## I79_025761, ATPase family AAA domain-containing protein 2, Cricetulus griseus

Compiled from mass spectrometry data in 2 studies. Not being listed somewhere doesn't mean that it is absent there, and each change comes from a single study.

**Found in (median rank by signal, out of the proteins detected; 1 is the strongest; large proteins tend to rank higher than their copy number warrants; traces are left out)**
CHO-K1GS cells [#2200 of 4700 (1 study)]
CHO-K1 cells [#3400 of 5500 (1 study)]

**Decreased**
stationary phase (168 h) vs exponential growth phase (96 h), in non-antibody-producing CHO-K1GS cells grown in shake-flask culture: quantified only in Exponential (n=4)